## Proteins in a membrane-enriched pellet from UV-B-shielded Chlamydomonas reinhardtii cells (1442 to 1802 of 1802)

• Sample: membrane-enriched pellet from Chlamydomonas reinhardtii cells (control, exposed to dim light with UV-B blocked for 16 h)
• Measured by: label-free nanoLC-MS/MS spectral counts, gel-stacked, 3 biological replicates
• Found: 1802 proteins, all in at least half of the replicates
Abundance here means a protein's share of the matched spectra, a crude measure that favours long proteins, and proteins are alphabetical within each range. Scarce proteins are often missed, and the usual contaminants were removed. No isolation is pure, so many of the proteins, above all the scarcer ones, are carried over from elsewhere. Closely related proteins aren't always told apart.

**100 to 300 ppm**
gene,description
atpE,"ATP synthase epsilon chain, chloroplastic"
CFAP20,Cilia- and flagella-associated protein 20
CHLRE_01g004300v5,Asparagine synthetase [glutamine-hydrolyzing]
CHLRE_01g004400v5,Uncharacterized protein
CHLRE_01g019600v5,Uncharacterized protein
CHLRE_01g035350v5,enoyl-[acyl-carrier-protein] reductase
CHLRE_01g035850v5,COP-II coat subunit
CHLRE_01g038250v5,Serine decarboxylase
CHLRE_01g063997v5,LsmAD domain-containing protein
CHLRE_01g070567v5,DNA-directed RNA polymerase I subunit rpa49
CHLRE_02g074150v5,histidine kinase
CHLRE_02g074650v5,ACB domain-containing protein
CHLRE_02g084750v5,RRM domain-containing protein
CHLRE_02g092050v5,Mitochondrial carrier protein
CHLRE_02g095077v5,CBS domain-containing protein
CHLRE_02g095101v5,RRM domain-containing protein
CHLRE_02g112750v5,SBP-type domain-containing protein
CHLRE_02g117050v5,Protein kinase domain-containing protein
CHLRE_02g117250v5,Glycoside hydrolase family 42 N-terminal domain-containing protein
CHLRE_02g119550v5,Uncharacterized protein
CHLRE_02g142246v5,Uncharacterized protein
CHLRE_02g144005v5,Uncharacterized protein
CHLRE_03g148950v5,S1 motif domain-containing protein
CHLRE_03g149150v5,Uncharacterized protein
CHLRE_03g154550v5,Pyrroline-5-carboxylate reductase
CHLRE_03g155850v5,SPOC domain-containing protein
CHLRE_03g162550v5,Nucleoside phosphorylase domain-containing protein
CHLRE_03g164900v5,Protein kinase domain-containing protein
CHLRE_03g170350v5,Uncharacterized protein
CHLRE_03g176100v5,Uncharacterized protein
CHLRE_03g181250v5,NAD(P)-binding domain-containing protein
CHLRE_03g184550v5,DUF1995 domain-containing protein
CHLRE_03g188550v5,ATP-dependent RNA helicase
CHLRE_03g197500v5,EF-hand domain-containing protein
CHLRE_03g199423v5,"Dihydroorotate dehydrogenase (quinone), mitochondrial"
CHLRE_03g200543v5,Mitochondrial carrier protein
CHLRE_03g201300v5,DOMON domain-containing protein
CHLRE_03g204150v5,Intraflagellar transport protein 80
CHLRE_03g213313v5,Uncharacterized protein
CHLRE_03g213537v5,Nascent polypeptide-associated complex subunit beta
CHLRE_04g214502v5,UDP-glucose 4-epimerase
CHLRE_04g216600v5,AAA+ ATPase domain-containing protein
CHLRE_04g217933v5,Uncharacterized protein
CHLRE_04g217935v5,TOG domain-containing protein
CHLRE_04g218150v5,protein-serine/threonine phosphatase
CHLRE_04g219250v5,Osm-6-like protein
CHLRE_04g221250v5,Uncharacterized protein
CHLRE_04g221400v5,Uncharacterized protein
CHLRE_04g227350v5,CCR4-NOT transcription complex subunit 3
CHLRE_05g233300v5,diphthine methyl ester synthase
CHLRE_05g234300v5,PCI domain-containing protein
CHLRE_05g240800v5,Uncharacterized protein
CHLRE_05g244236v5,tRNA (adenine(58)-N(1))-methyltransferase
CHLRE_05g245102v5,Uncharacterized protein
CHLRE_06g250950v5,Uncharacterized protein
CHLRE_06g258850v5,Stage V sporulation protein S
CHLRE_06g260450v5,Uncharacterized protein
CHLRE_06g261900v5,Uncharacterized protein
CHLRE_06g262250v5,Uncharacterized protein
CHLRE_06g263800v5,Uncharacterized protein
CHLRE_06g273250v5,Glycerol-3-phosphate acyltransferase
CHLRE_06g274650v5,NAD(P)-binding domain-containing protein
CHLRE_06g278097v5,Uncharacterized protein
CHLRE_06g278122v5,Lipid-binding serum glycoprotein C-terminal domain-containing protein
CHLRE_06g280050v5,Uncharacterized protein
CHLRE_06g290100v5,Syntaxin 6
CHLRE_06g290350v5,Uncharacterized protein
CHLRE_06g298400v5,CCHC-type domain-containing protein
CHLRE_06g298600v5,MYND-type domain-containing protein
CHLRE_06g299650v5,ATP-dependent Clp protease proteolytic subunit
CHLRE_06g306700v5,EF-hand domain-containing protein
CHLRE_07g314100v5,Ribosomal protein L1
CHLRE_07g314900v5,ATP-dependent RNA helicase
CHLRE_07g315150v5,Uncharacterized protein
CHLRE_07g323600v5,DUF3119 family protein
CHLRE_07g325450v5,Steroid 5-alpha reductase C-terminal domain-containing protein
CHLRE_07g326450v5,PX domain-containing protein
CHLRE_07g328400v5,RNA binding protein
CHLRE_07g332800v5,U3 small nucleolar RNA-associated protein 22
CHLRE_07g334900v5,Methyl-accepting transducer domain-containing protein
CHLRE_07g336850v5,Macro domain-containing protein
CHLRE_07g342800v5,2-oxoadipate dioxygenase/decarboxylase
CHLRE_08g358552v5,Uncharacterized protein
CHLRE_08g366150v5,Uncharacterized protein
CHLRE_08g379650v5,Protein TIC 20
CHLRE_08g380151v5,PHD-type domain-containing protein
CHLRE_09g388467v5,Guanosine nucleotide diphosphate dissociation inhibitor
CHLRE_09g389912v5,Phospholipase A-2-activating protein
CHLRE_09g390604v5,Uncharacterized protein
CHLRE_09g394547v5,CBM20 domain-containing protein
CHLRE_09g395650v5,Rieske-like [2Fe-2S] domain-containing protein
CHLRE_09g397623v5,Apple domain-containing protein
CHLRE_09g397900v5,Cleft lip and palate associated transmembrane protein
CHLRE_09g400367v5,Uncharacterized protein
CHLRE_09g401293v5,STAS domain-containing protein
CHLRE_09g403145v5,Uncharacterized protein
CHLRE_09g404650v5,Vacuolar protein sorting-associated protein 51 homolog
CHLRE_09g407016v5,CobW/HypB/UreG nucleotide-binding domain-containing protein
CHLRE_10g419950v5,SAM domain-containing protein
CHLRE_10g420900v5,DEAD-box ATP-dependent RNA helicase 28
CHLRE_10g423400v5,tRNA-dihydrouridine(47) synthase
CHLRE_10g425675v5,Nuclear pore complex protein
CHLRE_10g436650v5,Uncharacterized protein
CHLRE_10g440900v5,Ribosomal RNA-processing protein 43
CHLRE_10g454100v5,Brix domain-containing protein
CHLRE_10g455300v5,Small nuclear ribonucleoprotein Sm D3
CHLRE_10g459400v5,Uncharacterized protein
CHLRE_10g462950v5,Uncharacterized protein
CHLRE_11g467531v5,Flagellar associated protein
CHLRE_11g467575v5,Clp R domain-containing protein
CHLRE_11g467699v5,SM/Sec1-family protein
CHLRE_11g467700v5,Uroporphyrinogen decarboxylase
CHLRE_11g467717v5,CN hydrolase domain-containing protein
CHLRE_11g478128v5,ABC transporter domain-containing protein
CHLRE_11g482483v5,Antiviral helicase
CHLRE_12g484350v5,CBS domain-containing protein
CHLRE_12g498450v5,RCC1-like domain-containing protein
CHLRE_12g500650v5,RNB domain-containing protein
CHLRE_12g505850v5,"20 kDa chaperonin, chloroplastic"
CHLRE_12g507750v5,Protein kinase domain-containing protein
CHLRE_12g510550v5,Uncharacterized protein
CHLRE_12g524100v5,MIF4G domain-containing protein
CHLRE_12g537641v5,Uncharacterized protein
CHLRE_12g541800v5,Prolyl endopeptidase
CHLRE_12g546700v5,RRM domain-containing protein
CHLRE_12g549700v5,K Homology domain-containing protein
CHLRE_12g555550v5,Gelsolin-like domain-containing protein
CHLRE_12g555803v5,FAD/NAD(P)-binding domain-containing protein
CHLRE_13g563850v5,Mitochondrial ribonuclease P catalytic subunit
CHLRE_13g566050v5,Small nuclear ribonucleoprotein G
CHLRE_13g566450v5,Protein kinase domain-containing protein
CHLRE_13g569200v5,Signal recognition particle 54 kDa protein
CHLRE_13g573150v5,5'-nucleotidase
CHLRE_13g581900v5,SET domain-containing protein
CHLRE_13g582800v5,ATP-grasp domain-containing protein
CHLRE_13g591400v5,pantothenate kinase
CHLRE_13g603000v5,Phosphodiesterase
CHLRE_13g606850v5,Uncharacterized protein
CHLRE_13g607300v5,Mitogen-activated protein kinase
CHLRE_14g612700v5,Dynein regulatory complex subunit 7
CHLRE_14g619350v5,ATPase
CHLRE_16g651500v5,Uncharacterized protein
CHLRE_16g655600v5,VASt domain-containing protein
CHLRE_16g659600v5,CCAAT-binding factor domain-containing protein
CHLRE_16g662300v5,Sm domain-containing protein
CHLRE_16g663500v5,26S proteasome non-ATPase regulatory subunit 4 homolog
CHLRE_16g666550v5,Uncharacterized protein
CHLRE_16g674250v5,RRM domain-containing protein
CHLRE_16g674800v5,Plastid lipid-associated protein/fibrillin conserved domain-containing protein
CHLRE_16g677205v5,Alpha-2-macroglobulin domain-containing protein
CHLRE_16g682750v5,Uncharacterized protein
CHLRE_16g687300v5,Uncharacterized protein
CHLRE_16g694208v5,PHD-type domain-containing protein
CHLRE_16g695100v5,Acyl-CoA oxidase
CHLRE_17g702250v5,Uncharacterized protein
CHLRE_17g717100v5,Protein kinase domain-containing protein
CHLRE_17g721900v5,Conserved oligomeric Golgi complex subunit 5
CHLRE_17g739752v5,AAA+ ATPase domain-containing protein
CHLRE_17g741000v5,Translocon-associated protein subunit alpha
cox3,Cytochrome c oxidase subunit 3
CSL,CSL protein
GLN1,Glutamine synthetase cytosolic isozyme
HST,"Homogentisate solanesyltransferase, chloroplastic"
IFT122,Intraflagellar transport protein 122 homolog
IFT139,Intraflagellar transport protein 139
MGD,monogalactosyldiacylglycerol synthase
MIN1,Mini-eyespot
Nab1,Putative nucleic acid binding protein
NDA5,Putative type II NADH dehydrogenase
PACRG,Parkin-co-regulated gene product
Pgp1,phosphoglycolate phosphatase
ppa1,"Soluble inorganic pyrophosphatase 1, chloroplastic"
Q9STD3,Calreticulin
RPL31,Large ribosomal subunit protein eL31
SGT1,Peptidyl serine alpha-galactosyltransferase
STA11,4-alpha-glucanotransferase
VTE3,MPBQ/MSBQ methyltransferase

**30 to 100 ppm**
symbol,description
CAH1,Carbonic anhydrase 1
CCS1,"Cytochrome c biogenesis protein CCS1, chloroplastic"
CCS5,Cytochrome c synthesis 5 protein
CHLREDRAFT_174358,1-acyl-sn-glycerol-3-phosphate acyltransferase CHLREDRAFT_174358
CHLRE_01g003376v5,DnaJ homolog subfamily C member 2
CHLRE_01g005500v5,SPX domain-containing protein
CHLRE_01g015750v5,NIPSNAP domain-containing protein
CHLRE_01g016950v5,Protein farnesyltransferase/geranylgeranyltransferase type-1 subunit alpha
CHLRE_01g018600v5,BAP29/BAP31 transmembrane domain-containing protein
CHLRE_01g027150v5,Uncharacterized protein
CHLRE_01g029450v5,FACT complex subunit SSRP1
CHLRE_01g034950v5,ABC transporter domain-containing protein
CHLRE_01g036950v5,Adenosylcobinamide-GDP ribazoletransferase
CHLRE_01g042150v5,intramembrane prenyl-peptidase Rce1
CHLRE_01g044650v5,SMP-LTD domain-containing protein
CHLRE_01g045902v5,MIP18 family-like domain-containing protein
CHLRE_01g047550v5,Uncharacterized protein
CHLRE_01g048150v5,TNase-like domain-containing protein
CHLRE_01g048750v5,PROP1-like PPR domain-containing protein
CHLRE_01g050550v5,Iron-binding zinc finger CDGSH type domain-containing protein
CHLRE_02g083800v5,NAD(P)-binding domain-containing protein
CHLRE_02g088400v5,PDZ domain-containing protein
CHLRE_02g089450v5,Hydroxyproline-rich glycoprotein
CHLRE_02g095095v5,Pherophorin domain-containing protein
CHLRE_02g095127v5,NADP-dependent oxidoreductase domain-containing protein
CHLRE_02g097250v5,Importin N-terminal domain-containing protein
CHLRE_02g104350v5,Thioredoxin domain-containing protein
CHLRE_02g106850v5,Uncharacterized protein
CHLRE_02g107450v5,sulfate adenylyltransferase
CHLRE_02g108250v5,Selenoprotein O
CHLRE_02g109050v5,RAP domain-containing protein
CHLRE_02g111450v5,Uncharacterized protein
CHLRE_02g113700v5,UVR domain-containing protein
CHLRE_02g142351v5,Thioredoxin domain-containing protein
CHLRE_03g148300v5,Uncharacterized protein
CHLRE_03g151000v5,Uncharacterized protein
CHLRE_03g155300v5,Pherophorin domain-containing protein
CHLRE_03g157300v5,poly(A)-specific ribonuclease
CHLRE_03g161800v5,Midasin
CHLRE_03g163700v5,Uncharacterized protein
CHLRE_03g172500v5,Ubiquinol oxidase
CHLRE_03g174050v5,"ABC transporter, multidrug resistance associated protein"
CHLRE_03g189300v5,Plastid lipid-associated protein/fibrillin conserved domain-containing protein
CHLRE_03g189950v5,STI1 domain-containing protein
CHLRE_03g192250v5,Pherophorin domain-containing protein
CHLRE_03g199759v5,Uncharacterized protein
CHLRE_03g200050v5,EF-hand domain-containing protein
CHLRE_03g211409v5,Uncharacterized protein
CHLRE_04g211600v5,non-specific serine/threonine protein kinase
CHLRE_04g213250v5,Uncharacterized protein
CHLRE_04g215600v5,Thiol methyltransferase 2
CHLRE_04g217910v5,Uncharacterized protein
CHLRE_04g217929v5,Sulfite oxidase
CHLRE_04g218100v5,Uncharacterized protein
CHLRE_05g234050v5,Uncharacterized protein
CHLRE_05g237050v5,Uncharacterized protein
CHLRE_05g238322v5,tryptophan--tRNA ligase
CHLRE_05g238364v5,Uncharacterized protein
CHLRE_05g245900v5,Branched-chain-amino-acid aminotransferase
CHLRE_06g251000v5,Uncharacterized protein
CHLRE_06g251150v5,Uncharacterized protein
CHLRE_06g251450v5,"Quinolinate synthase, chloroplastic"
CHLRE_06g254600v5,Uncharacterized protein
CHLRE_06g257950v5,Aspartate aminotransferase
CHLRE_06g259800v5,MI domain-containing protein
CHLRE_06g260250v5,Uncharacterized protein
CHLRE_06g268750v5,Malic enzyme
CHLRE_06g270750v5,Uncharacterized protein
CHLRE_06g272000v5,Vacuole membrane protein
CHLRE_06g273600v5,Uncharacterized protein
CHLRE_06g278148v5,2-hydroxy-3-oxopropionate reductase
CHLRE_06g278183v5,Uncharacterized protein
CHLRE_06g279750v5,Methionine aminopeptidase
CHLRE_06g284650v5,Tyrosine specific protein phosphatases domain-containing protein
CHLRE_06g288500v5,Nucleotide-diphospho-sugar transferase domain-containing protein
CHLRE_06g290150v5,DUF7912 domain-containing protein
CHLRE_06g292400v5,Uncharacterized protein
CHLRE_06g296250v5,Lysine--tRNA ligase
CHLRE_06g307100v5,LysM domain-containing protein
CHLRE_06g307450v5,Splicing factor 3A subunit 1
CHLRE_06g310950v5,FAD dependent oxidoreductase domain-containing protein
CHLRE_07g316000v5,Uncharacterized protein
CHLRE_07g318702v5,DDB1- and CUL4-associated factor 13
CHLRE_07g324050v5,Cullin family profile domain-containing protein
CHLRE_07g326600v5,protein disulfide-isomerase
CHLRE_07g330300v5,RRM domain-containing protein
CHLRE_07g335300v5,3-oxoacyl-[acyl-carrier-protein] synthase
CHLRE_07g337300v5,Protein kinase domain-containing protein
CHLRE_07g341100v5,Uncharacterized protein
CHLRE_07g348250v5,Ribosome biogenesis protein NOP53
CHLRE_07g353550v5,SUI1 domain-containing protein
CHLRE_08g364450v5,Uncharacterized protein
CHLRE_08g365450v5,Uncharacterized protein
CHLRE_08g367350v5,SET domain-containing protein
CHLRE_08g377450v5,Importin N-terminal domain-containing protein
CHLRE_08g382300v5,CCB4
CHLRE_08g383650v5,Nuclear pore complex protein Nup85
CHLRE_09g386731v5,Branchpoint-bridging protein
CHLRE_09g389356v5,Uncharacterized protein
CHLRE_09g390986v5,Aminoacyl-transfer RNA synthetases class-II family profile domain-containing protein
CHLRE_09g391171v5,Glutamine amidotransferase type-2 domain-containing protein
CHLRE_09g394621v5,CBM20 domain-containing protein
CHLRE_09g395250v5,Cilia- and flagella-associated protein 36
CHLRE_09g395695v5,cyclin-dependent kinase
CHLRE_09g397549v5,GBF-interacting protein 1 N-terminal domain-containing protein
CHLRE_09g401350v5,Plastid lipid-associated protein/fibrillin conserved domain-containing protein
CHLRE_09g401701v5,Uncharacterized protein
CHLRE_09g410650v5,ATP phosphoribosyltransferase
CHLRE_09g412150v5,Pentacotripeptide-repeat region of PRORP domain-containing protein
CHLRE_09g416250v5,Myosin motor domain-containing protein
CHLRE_10g425700v5,Uncharacterized protein
CHLRE_10g425950v5,YbaK/aminoacyl-tRNA synthetase-associated domain-containing protein
CHLRE_10g430450v5,ACT domain-containing protein
CHLRE_10g433400v5,Mitochondrial pyruvate carrier
CHLRE_10g434600v5,Ion transport domain-containing protein
CHLRE_10g440450v5,Photosystem II reaction center Psb28 protein
CHLRE_10g452600v5,rRNA-processing protein EFG1
CHLRE_10g462700v5,Pre-mRNA cleavage factor Im 25 kDa subunit
CHLRE_10g466650v5,EF-hand domain-containing protein
CHLRE_11g467647v5,COP9 signalosome complex subunit 6
CHLRE_11g468356v5,NUA/TPR/MLP1-2-like domain-containing protein
CHLRE_11g469150v5,Uncharacterized protein
CHLRE_12g486300v5,"Photosystem I reaction center subunit XI, chloroplastic"
CHLRE_12g489150v5,SH2 domain-containing protein
CHLRE_12g490500v5,Uncharacterized protein
CHLRE_12g501550v5,Uncharacterized protein
CHLRE_12g511900v5,Ribulose-phosphate 3-epimerase
CHLRE_12g514450v5,PSP proline-rich domain-containing protein
CHLRE_12g518900v5,NADP-dependent oxidoreductase domain-containing protein
CHLRE_12g528900v5,60S ribosome subunit biogenesis protein NIP7 homolog
CHLRE_12g533351v5,Uncharacterized protein
CHLRE_12g540450v5,Uncharacterized protein
CHLRE_12g543350v5,S-(hydroxymethyl)glutathione dehydrogenase
CHLRE_12g546050v5,1-deoxy-D-xylulose-5-phosphate reductoisomerase
CHLRE_12g549300v5,Putative aquaporin
CHLRE_13g561850v5,Carbohydrate kinase PfkB domain-containing protein
CHLRE_13g575300v5,Protein kinase domain-containing protein
CHLRE_13g579566v5,Carbohydrate binding module family 25 domain-containing protein
CHLRE_13g579598v5,starch synthase
CHLRE_13g579850v5,Endoplasmic reticulum-Golgi intermediate compartment protein 3
CHLRE_13g584500v5,Uncharacterized protein
CHLRE_13g584850v5,Uncharacterized protein
CHLRE_13g606050v5,Tyrosine--tRNA ligase
CHLRE_14g611950v5,Uncharacterized protein
CHLRE_14g626500v5,Uncharacterized protein
CHLRE_14g629750v5,Malic enzyme
CHLRE_15g634600v5,Uncharacterized protein
CHLRE_15g636050v5,TPM domain-containing protein
CHLRE_15g636300v5,CAP-Gly domain-containing protein
CHLRE_15g638050v5,RAP domain-containing protein
CHLRE_16g658075v5,Nudix hydrolase domain-containing protein
CHLRE_16g659150v5,RRM domain-containing protein
CHLRE_16g661350v5,Rubisco LSMT substrate-binding domain-containing protein
CHLRE_16g662150v5,CCB1
CHLRE_16g665650v5,Hflx-type G domain-containing protein
CHLRE_16g668150v5,Flagellar associated protein
CHLRE_16g670617v5,Uncharacterized protein
CHLRE_16g676850v5,AAA+ ATPase domain-containing protein
CHLRE_16g677250v5,Thioesterase domain-containing protein
CHLRE_16g680944v5,CP-type G domain-containing protein
CHLRE_16g684750v5,NADP-dependent oxidoreductase domain-containing protein
CHLRE_16g688800v5,Uncharacterized protein
CHLRE_16g690250v5,tRNA pseudouridine(55) synthase
CHLRE_16g695300v5,THO complex subunit 1
CHLRE_16g695450v5,RRM domain-containing protein
CHLRE_17g696350v5,Uncharacterized protein
CHLRE_17g696850v5,HVA22-like protein
CHLRE_17g712400v5,Uncharacterized protein
CHLRE_17g720950v5,3-oxo-5-alpha-steroid 4-dehydrogenase C-terminal domain-containing protein
CHLRE_17g721250v5,Uncharacterized protein
CHLRE_17g727700v5,RNA helicase
CHLRE_17g731850v5,"2,4-dienoyl-CoA reductase [(3E)-enoyl-CoA-producing]"
CHLRE_17g738200v5,PRC-barrel domain-containing protein
CHLRE_17g745097v5,FAS1 domain-containing protein
CHLRE_17g747247v5,AAA+ ATPase domain-containing protein
CrMPK1,Mitogen-activated protein kinase
DAW1,Dynein assembly factor with WD repeat domains 1
DHC10,"Dynein-1-beta heavy chain, flagellar inner arm I1 complex"
ERY2,Large ribosomal subunit protein uL22c
iar1,Iar1 InvA related Kinesin
LEU1Sp,3-isopropylmalate dehydratase
PDAT1,Phospholipid:diacylglycerol transferase
pdk,Protein-serine/threonine kinase
RSP5,Flagellar radial spoke protein 5